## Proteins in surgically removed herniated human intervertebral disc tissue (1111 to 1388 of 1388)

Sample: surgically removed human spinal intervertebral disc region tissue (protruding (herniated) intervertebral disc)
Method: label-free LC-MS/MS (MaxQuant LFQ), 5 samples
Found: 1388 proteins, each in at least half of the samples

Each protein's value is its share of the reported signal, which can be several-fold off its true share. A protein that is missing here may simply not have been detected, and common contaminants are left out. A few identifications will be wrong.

1111. UQCRFS1/UQCRFS1P1 – Cytochrome b-c1 complex subunit Rieske, mitochondrial: 8.6 ppm
1112. MMP1 – Interstitial collagenase: 8.5 ppm
1113. MMP3 – Stromelysin-1: 8.5 ppm
1114. COX5B – Cytochrome c oxidase subunit 5B, mitochondrial: 8.5 ppm
1115. GNB4 – Guanine nucleotide-binding protein subunit beta-4: 8.5 ppm
1116. EIF3A – Eukaryotic translation initiation factor 3 subunit A: 8.5 ppm
1117. AGPS – Alkyldihydroxyacetonephosphate synthase, peroxisomal: 8.5 ppm
1118. CPNE3 – Copine-3: 8.5 ppm
1119. STK24 – Serine/threonine-protein kinase 24: 8.5 ppm
1120. SLC3A2 – Amino acid transporter heavy chain SLC3A2: 8.4 ppm
1121. PTGES3 – Prostaglandin E synthase 3: 8.4 ppm
1122. IVD – Isovaleryl-CoA dehydrogenase, mitochondrial: 8.4 ppm
1123. GIMAP1 – GTPase IMAP family member 1: 8.3 ppm
1124. CSNK2B – Casein kinase II subunit beta: 8.3 ppm
1125. SFXN1 – Sideroflexin-1: 8.3 ppm
1126. MYO1G – Unconventional myosin-Ig: 8.2 ppm
1127. SND1 – Staphylococcal nuclease domain-containing protein 1: 8.2 ppm
1128. RPL39P5/RPL39 – Putative ribosomal protein eL39-like 5: 8.2 ppm
1129. VPS16 – Vacuolar protein sorting-associated protein 16 homolog: 8.2 ppm
1130. IARS1 – Isoleucine--tRNA ligase, cytoplasmic: 8.1 ppm
1131. PYCR1 – Pyrroline-5-carboxylate reductase 1, mitochondrial: 8.1 ppm
1132. COTL1 – Coactosin-like protein: 8.1 ppm
1133. ARHGAP4 – Rho GTPase-activating protein 4: 8.1 ppm
1134. GCDH – Glutaryl-CoA dehydrogenase, mitochondrial: 8 ppm
1135. MTCH2 – Mitochondrial carrier homolog 2: 8 ppm
1136. FBLN2 – Fibulin-2: 7.9 ppm
1137. COPB1 – Coatomer subunit beta: 7.9 ppm
1138. TIAL1 – Nucleolysin TIAR: 7.9 ppm
1139. DNAJC10 – DnaJ homolog subfamily C member 10: 7.9 ppm
1140. TBL2 – Transducin beta-like protein 2: 7.9 ppm
1141. CYFIP1 – Cytoplasmic FMR1-interacting protein 1: 7.8 ppm
1142. GLB1 – Beta-galactosidase: 7.8 ppm
1143. GIMAP4 – GTPase IMAP family member 4: 7.8 ppm
1144. DDB1 – DNA damage-binding protein 1: 7.8 ppm
1145. STK4 – Serine/threonine-protein kinase 4: 7.8 ppm
1146. CPS1 – Carbamoyl-phosphate synthase [ammonia], mitochondrial: 7.7 ppm
1147. DNAJB2 – DnaJ homolog subfamily B member 2: 7.7 ppm
1148. HDAC2/HDAC1 – Histone deacetylase 2: 7.7 ppm
1149. NDUFB10 – NADH dehydrogenase [ubiquinone] 1 beta subcomplex subunit 10: 7.6 ppm
1150. MACROH2A1 – Core histone macro-H2A.1: 7.6 ppm
1151. SUCLA2 – Succinate--CoA ligase [ADP-forming] subunit beta, mitochondrial: 7.6 ppm
1152. CCDC93 – Coiled-coil domain-containing protein 93: 7.6 ppm
1153. IDH3A – Isocitrate dehydrogenase [NAD] subunit alpha, mitochondrial: 7.6 ppm
1154. HBG2 – Hemoglobin subunit gamma 2: 7.5 ppm
1155. RTRAF – RNA transcription, translation and transport factor protein: 7.5 ppm
1156. GCN1 – Stalled ribosome sensor GCN1: 7.5 ppm
1157. COPS3 – COP9 signalosome complex subunit 3: 7.5 ppm
1158. ATP5MK – ATP synthase F(0) complex subunit k, mitochondrial: 7.5 ppm
1159. RAB8B – Ras-related protein Rab-8B: 7.4 ppm
1160. ECH1 – Delta(3,5)-Delta(2,4)-dienoyl-CoA isomerase, mitochondrial: 7.3 ppm
1161. EPB41L2 – Band 4.1-like protein 2: 7.3 ppm
1162. CANX – Calnexin: 7.3 ppm
1163. OPA3 – Optic atrophy 3 protein: 7.3 ppm
1164. OPA1 – Dynamin-like GTPase OPA1, mitochondrial: 7.2 ppm
1165. ANXA4 – Annexin A4: 7.2 ppm
1166. OAS3 – 2'-5'-oligoadenylate synthase 3: 7.2 ppm
1167. TNFAIP2 – Tumor necrosis factor alpha-induced protein 2: 7.2 ppm
1168. DCTN4 – Dynactin subunit 4: 7.1 ppm
1169. PLCG2 – 1-phosphatidylinositol 4,5-bisphosphate phosphodiesterase gamma-2: 7.1 ppm
1170. PARP1 – Poly [ADP-ribose] polymerase 1: 7.1 ppm
1171. GALE – UDP-glucose 4-epimerase: 7 ppm
1172. SLC25A13 – Electrogenic aspartate/glutamate antiporter SLC25A13, mitochondrial: 7 ppm
1173. ATP13A1 – Endoplasmic reticulum transmembrane helix translocase: 7 ppm
1174. CYBA – Cytochrome b-245 light chain: 7 ppm
1175. SYK – Tyrosine-protein kinase SYK: 7 ppm
1176. VPS26B – Vacuolar protein sorting-associated protein 26B: 7 ppm
1177. PYCR2 – Pyrroline-5-carboxylate reductase 2: 6.9 ppm
1178. UBE4A – Ubiquitin conjugation factor E4 A: 6.9 ppm
1179. SRP72 – Signal recognition particle subunit SRP72: 6.9 ppm
1180. PTPRC – Receptor-type tyrosine-protein phosphatase C: 6.9 ppm
1181. ATL3 – Atlastin-3: 6.9 ppm
1182. PMM2 – Phosphomannomutase 2: 6.8 ppm
1183. MYO1B – Unconventional myosin-Ib: 6.8 ppm
1184. B3VMW0 – Lactotransferrin: 6.8 ppm
1185. RPA1 – Replication protein A 70 kDa DNA-binding subunit: 6.8 ppm
1186. YWHAH – 14-3-3 protein eta: 6.8 ppm
1187. MNDA – Myeloid cell nuclear differentiation antigen: 6.8 ppm
1188. GLUL – Glutamine synthetase: 6.7 ppm
1189. CUL1 – Cullin-1: 6.7 ppm
1190. TAP1 – Antigen peptide transporter 1: 6.7 ppm
1191. CRYZ – Quinone oxidoreductase: 6.7 ppm
1192. PARP14 – Protein mono-ADP-ribosyltransferase PARP14: 6.6 ppm
1193. MUT – Methylmalonyl-CoA mutase, mitochondrial: 6.6 ppm
1194. HK2 – Hexokinase-2: 6.6 ppm
1195. NIBAN1 – Protein Niban 1: 6.6 ppm
1196. CRTAP – Cartilage-associated protein: 6.6 ppm
1197. CES1/CES1P1 – Liver carboxylesterase 1: 6.5 ppm
1198. ETHE1 – Persulfide dioxygenase ETHE1, mitochondrial: 6.5 ppm
1199. ITGAX – Integrin alpha-X: 6.5 ppm
1200. DPYD – Dihydropyrimidine dehydrogenase [NADP(+)]: 6.5 ppm
1201. SEPTIN9 – Septin-9: 6.5 ppm
1202. PRPF19 – Pre-mRNA-processing factor 19: 6.5 ppm
1203. ITGB2 – Integrin beta-2: 6.5 ppm
1204. CYRIB – CYFIP-related Rac1 interactor B: 6.5 ppm
1205. HEBP1 – Heme-binding protein 1: 6.5 ppm
1206. PPP1CB – Serine/threonine-protein phosphatase PP1-beta catalytic subunit: 6.5 ppm
1207. UBE2L6 – Ubiquitin/ISG15-conjugating enzyme E2 L6: 6.5 ppm
1208. ILF3 – Interleukin enhancer-binding factor 3: 6.4 ppm
1209. COPE – Coatomer subunit epsilon: 6.4 ppm
1210. ACSL3 – Fatty acid CoA ligase Acsl3: 6.4 ppm
1211. STRAP – Serine-threonine kinase receptor-associated protein: 6.4 ppm
1212. SRP9 – Signal recognition particle 9 kDa protein: 6.4 ppm
1213. ATP2A3 – Sarcoplasmic/endoplasmic reticulum calcium ATPase 3: 6.4 ppm
1214. ATP6V1C1 – V-type proton ATPase subunit C 1: 6.4 ppm
1215. SGPL1 – Sphingosine-1-phosphate lyase 1: 6.4 ppm
1216. SEC11A – Signal peptidase complex catalytic subunit SEC11A: 6.3 ppm
1217. ATP5PD – ATP synthase peripheral stalk subunit d, mitochondrial: 6.3 ppm
1218. RPL38 – Large ribosomal subunit protein eL38: 6.3 ppm
1219. CUL2 – Cullin-2: 6.3 ppm
1220. ATP5ME – ATP synthase F(0) complex subunit e, mitochondrial: 6.3 ppm
1221. ATP1A1 – Sodium/potassium-transporting ATPase subunit alpha-1: 6.3 ppm
1222. NDUFA12 – NADH dehydrogenase [ubiquinone] 1 alpha subcomplex subunit 12: 6.3 ppm
1223. ATAD3A/ATAD3B – ATPase family AAA domain-containing protein 3A: 6.3 ppm
1224. NDUFB4 – NADH dehydrogenase [ubiquinone] 1 beta subcomplex subunit 4: 6.2 ppm
1225. HLA-DRA – HLA class II histocompatibility antigen, DR alpha chain: 6.2 ppm
1226. TPM4 – Tropomyosin alpha-4 chain: 6.2 ppm
1227. FLII – Protein flightless-1 homolog: 6.2 ppm
1228. LGALS9 – Galectin-9: 6.1 ppm
1229. FAF2 – FAS-associated factor 2: 6.1 ppm
1230. HNRNPUL1 – Heterogeneous nuclear ribonucleoprotein U-like protein 1: 6.1 ppm
1231. PABPC4 – Polyadenylate-binding protein 4: 6.1 ppm
1232. APBB1IP – Amyloid beta A4 precursor protein-binding family B member 1-interacting protein: 6.1 ppm
1233. TUBB6 – Tubulin beta-6 chain: 6.1 ppm
1234. ADRM1 – Proteasomal ubiquitin receptor ADRM1: 6.1 ppm
1235. PPP6R1 – Serine/threonine-protein phosphatase 6 regulatory subunit 1: 6.1 ppm
1236. ABCF1 – ATP-binding cassette sub-family F member 1: 6 ppm
1237. S100A11 – Protein S100-A11: 6 ppm
1238. RDX – Radixin: 6 ppm
1239. PSMB9 – Proteasome subunit beta type-9: 6 ppm
1240. WDFY4 – WD repeat- and FYVE domain-containing protein 4: 6 ppm
1241. MAN2B1 – Lysosomal alpha-mannosidase: 6 ppm
1242. LRPPRC – Leucine-rich PPR motif-containing protein, mitochondrial: 6 ppm
1243. ARHGDIA – Rho GDP-dissociation inhibitor 1: 6 ppm
1244. TES – Testin: 5.9 ppm
1245. ARHGAP45 – Rho GTPase-activating protein 45: 5.9 ppm
1246. AP1G1 – AP-1 complex subunit gamma-1: 5.9 ppm
1247. ZNF219 – Zinc finger protein 219: 5.9 ppm
1248. CTSK – Cathepsin K: 5.9 ppm
1249. C5AR1 – C5a anaphylatoxin chemotactic receptor 1: 5.9 ppm
1250. NDUFA9 – NADH dehydrogenase [ubiquinone] 1 alpha subcomplex subunit 9, mitochondrial: 5.9 ppm
1251. NDUFA10 – NADH dehydrogenase [ubiquinone] 1 alpha subcomplex subunit 10, mitochondrial: 5.9 ppm
1252. HVCN1 – Voltage-gated hydrogen channel 1: 5.8 ppm
1253. RNF213 – E3 ubiquitin-protein ligase RNF213: 5.8 ppm
1254. GIT2 – GIT ArfGAP 2: 5.8 ppm
1255. TRADD – Tumor necrosis factor receptor type 1-associated DEATH domain protein: 5.8 ppm
1256. LCN2 – Neutrophil gelatinase-associated lipocalin: 5.8 ppm
1257. SSR3 – Translocon-associated protein subunit gamma: 5.8 ppm
1258. PTPN1 – Tyrosine-protein phosphatase non-receptor type 1: 5.8 ppm
1259. ARL6IP5 – PRA1 family protein 3: 5.8 ppm
1260. SOD2 – Superoxide dismutase [Mn], mitochondrial: 5.8 ppm
1261. SPTAN1 – Spectrin alpha chain, non-erythrocytic 1: 5.7 ppm
1262. ACP5 – Tartrate-resistant acid phosphatase type 5: 5.7 ppm
1263. CYFIP2 – Cytoplasmic FMR1-interacting protein 2: 5.7 ppm
1264. PSMB8 – Proteasome subunit beta type-8: 5.7 ppm
1265. KCNAB2 – Voltage-gated potassium channel subunit beta-2: 5.7 ppm
1266. UFL1 – E3 UFM1-protein ligase 1: 5.7 ppm
1267. RPS28 – Small ribosomal subunit protein eS28: 5.7 ppm
1268. BTK – Tyrosine-protein kinase BTK: 5.6 ppm
1269. HNMT – Histamine N-methyltransferase: 5.6 ppm
1270. IQGAP2 – Ras GTPase-activating-like protein IQGAP2: 5.6 ppm
1271. CUL5 – Cullin-5: 5.6 ppm
1272. UQCRB – Cytochrome b-c1 complex subunit 7: 5.6 ppm
1273. OXCT1 – Succinyl-CoA:3-ketoacid coenzyme A transferase 1, mitochondrial: 5.6 ppm
1274. LRRC59 – Leucine-rich repeat-containing protein 59: 5.6 ppm
1275. SEC61B – Protein transport protein Sec61 subunit beta: 5.6 ppm
1276. SACM1L – Phosphatidylinositol-3-phosphatase SAC1: 5.5 ppm
1277. IDO1 – Indoleamine 2,3-dioxygenase 1: 5.5 ppm
1278. DYNLRB1/DYNLRB2 – Dynein light chain roadblock-type 1: 5.5 ppm
1279. EIF3E – Eukaryotic translation initiation factor 3 subunit E: 5.5 ppm
1280. RPS24 – Small ribosomal subunit protein eS24: 5.5 ppm
1281. TCIRG1 – V-type proton ATPase 116 kDa subunit a 3: 5.5 ppm
1282. CPNE2 – Copine-2: 5.5 ppm
1283. UFC1 – Ubiquitin-fold modifier-conjugating enzyme 1: 5.5 ppm
1284. VPS26A – Vacuolar protein sorting-associated protein 26A: 5.4 ppm
1285. ACAA1 – 3-ketoacyl-CoA thiolase, peroxisomal: 5.4 ppm
1286. RECQL – ATP-dependent DNA helicase Q1: 5.4 ppm
1287. RAB18 – Ras-related protein Rab-18: 5.3 ppm
1288. SEC23B – Protein transport protein Sec23B: 5.3 ppm
1289. NCF4 – Neutrophil cytosol factor 4: 5.3 ppm
1290. GARS1 – Glycine--tRNA ligase: 5.3 ppm
1291. NOP56 – Nucleolar protein 56: 5.3 ppm
1292. LONP1 – Lon protease homolog, mitochondrial: 5.3 ppm
1293. PPP1CA – Serine/threonine-protein phosphatase PP1-alpha catalytic subunit: 5.3 ppm
1294. SPCS2 – Signal peptidase complex subunit 2: 5.3 ppm
1295. ABCD1 – ATP-binding cassette sub-family D member 1: 5.3 ppm
1296. PTMA – Prothymosin alpha: 5.2 ppm
1297. ARHGAP25 – Rho GTPase-activating protein 25: 5.2 ppm
1298. ESYT1 – Extended synaptotagmin-1: 5.2 ppm
1299. ALDH3A2 – Aldehyde dehydrogenase family 3 member A2: 5.2 ppm
1300. TFAM – Transcription factor A, mitochondrial: 5.2 ppm
1301. AP2A2 – AP-2 complex subunit alpha-2: 5.2 ppm
1302. SNRNP200 – U5 small nuclear ribonucleoprotein 200 kDa helicase: 5.2 ppm
1303. ACOT1/ACOT2 – Acyl-coenzyme A thioesterase 1: 5.2 ppm
1304. STOML2 – Stomatin-like protein 2, mitochondrial: 5.1 ppm
1305. HNRNPAB – Heterogeneous nuclear ribonucleoprotein A/B: 5.1 ppm
1306. BRK1 – Protein BRICK1: 5.1 ppm
1307. NCEH1 – Neutral cholesterol ester hydrolase 1: 5.1 ppm
1308. TBXAS1 – Thromboxane-A synthase: 5.1 ppm
1309. CAMK2D – Calcium/calmodulin-dependent protein kinase type II subunit delta: 5.1 ppm
1310. SEC24A – Protein transport protein Sec24A: 5.1 ppm
1311. GBP2 – Guanylate-binding protein 2: 5.1 ppm
1312. FMNL1 – Formin-like protein 1: 5.1 ppm
1313. HNRNPA3 – Heterogeneous nuclear ribonucleoprotein A3: 5 ppm
1314. IGKV4-1 – Immunoglobulin kappa variable 4-1: 5 ppm
1315. CDA – Cytidine deaminase: 5 ppm
1316. RAB35 – Ras-related protein Rab-35: 5 ppm
1317. NONO – Non-POU domain-containing octamer-binding protein: 5 ppm
1318. PRCP – Lysosomal Pro-X carboxypeptidase: 5 ppm
1319. ERO1A – ERO1-like protein alpha: 4.9 ppm
1320. MMP2 – 72 kDa type IV collagenase: 4.9 ppm
1321. ALDH1B1 – Aldehyde dehydrogenase X, mitochondrial: 4.9 ppm
1322. COPB2 – Coatomer subunit beta': 4.9 ppm
1323. ATP6V0A1 – V-type proton ATPase 116 kDa subunit a 1: 4.9 ppm
1324. CHP1 – Calcineurin B homologous protein 1: 4.9 ppm
1325. VASP – Vasodilator-stimulated phosphoprotein: 4.9 ppm
1326. SDHB – Succinate dehydrogenase [ubiquinone] iron-sulfur subunit, mitochondrial: 4.9 ppm
1327. DYSF – Dysferlin: 4.8 ppm
1328. PADI4 – Protein-arginine deiminase type-4: 4.8 ppm
1329. RARS1 – Arginine--tRNA ligase, cytoplasmic: 4.8 ppm
1330. IGF2R – Cation-independent mannose-6-phosphate receptor: 4.8 ppm
1331. PTPRE – Receptor-type tyrosine-protein phosphatase epsilon: 4.8 ppm
1332. NMES1 – Normal mucosa of esophagus-specific gene 1 protein: 4.7 ppm
1333. HMGCL – Hydroxymethylglutaryl-CoA lyase, mitochondrial: 4.7 ppm
1334. AK4 – Adenylate kinase 4, mitochondrial: 4.7 ppm
1335. SNU13 – NHP2-like protein 1: 4.7 ppm
1336. DYNC1I2 – Cytoplasmic dynein 1 intermediate chain 2: 4.7 ppm
1337. LACTB – Serine beta-lactamase-like protein LACTB, mitochondrial: 4.6 ppm
1338. ESYT2 – Extended synaptotagmin-2: 4.6 ppm
1339. APOL2 – Apolipoprotein L2: 4.6 ppm
1340. CYP1B1 – Cytochrome P450 1B1: 4.5 ppm
1341. CCAR2 – Cell cycle and apoptosis regulator protein 2: 4.5 ppm
1342. VAV1 – Proto-oncogene vav: 4.4 ppm
1343. SET/SETSIP – Protein SET: 4.3 ppm
1344. ACOT9 – Acyl-coenzyme A thioesterase 9, mitochondrial: 4.3 ppm
1345. MATR3 – Matrin-3: 4.3 ppm
1346. H1-3 – Histone H1.3: 4.2 ppm
1347. NCKAP1L – Nck-associated protein 1-like: 4.2 ppm
1348. CCDC22 – Coiled-coil domain-containing protein 22: 4.1 ppm
1349. ALPL – Alkaline phosphatase, tissue-nonspecific isozyme: 4.1 ppm
1350. SPCS3 – Signal peptidase complex subunit 3: 4.1 ppm
1351. CPT2 – Carnitine O-palmitoyltransferase 2, mitochondrial: 4.1 ppm
1352. MMP8 – Neutrophil collagenase: 4.1 ppm
1353. GZMK – Granzyme K: 4.1 ppm
1354. RDH11 – Retinol dehydrogenase 11: 4 ppm
1355. APOL3 – Apolipoprotein L3: 4 ppm
1356. ERH – Enhancer of rudimentary homolog: 4 ppm
1357. H1-2 – Histone H1.2: 4 ppm
1358. MMAA – Methylmalonic aciduria type A protein, mitochondrial: 4 ppm
1359. LASP1/NEBL – LIM and SH3 domain protein 1: 3.9 ppm
1360. ATP6V1G1 – V-type proton ATPase subunit G 1: 3.9 ppm
1361. MYOF – Myoferlin: 3.9 ppm
1362. AP1M1 – AP-1 complex subunit mu-1: 3.9 ppm
1363. CXCL10 – C-X-C motif chemokine 10: 3.9 ppm
1364. DOCK2 – Dedicator of cytokinesis protein 2: 3.9 ppm
1365. RALB – Ras-related protein Ral-B: 3.8 ppm
1366. NSUN2 – RNA cytosine C(5)-methyltransferase NSUN2: 3.8 ppm
1367. P3H1 – Prolyl 3-hydroxylase 1: 3.8 ppm
1368. LAMTOR1 – Ragulator complex protein LAMTOR1: 3.8 ppm
1369. PEX11B – Peroxisomal membrane protein 11B: 3.7 ppm
1370. SDSL – Serine dehydratase-like: 3.7 ppm
1371. PRPF6 – Pre-mRNA-processing factor 6: 3.6 ppm
1372. PKN1 – Serine/threonine-protein kinase N1: 3.5 ppm
1373. RAB1A – Ras-related protein Rab-1A: 3.5 ppm
1374. HINT2 – Adenosine 5'-monophosphoramidase HINT2: 3.5 ppm
1375. SNX1 – Sorting nexin-1: 3.5 ppm
1376. CD14 – Monocyte differentiation antigen CD14: 3.5 ppm
1377. ETFDH – Electron transfer flavoprotein-ubiquinone oxidoreductase, mitochondrial: 3.4 ppm
1378. UGGT1 – UDP-glucose:glycoprotein glucosyltransferase 1: 3.4 ppm
1379. CIT – Citron Rho-interacting kinase: 3.4 ppm
1380. RAB21 – Ras-related protein Rab-21: 3.3 ppm
1381. SRP19 – Signal recognition particle 19 kDa protein: 3.3 ppm
1382. PSMB10 – Proteasome subunit beta type-10: 3.2 ppm
1383. RBBP4 – Histone-binding protein RBBP4: 3 ppm
1384. HSPH1 – Heat shock protein 105 kDa: 3 ppm
1385. MMP12 – Macrophage metalloelastase: 2.8 ppm
1386. SRP14 – Signal recognition particle 14 kDa protein: 2.8 ppm
1387. NDUFA8 – NADH dehydrogenase [ubiquinone] 1 alpha subcomplex subunit 8: 2.6 ppm
1388. DDX5 – Probable ATP-dependent RNA helicase DDX5: 2.6 ppm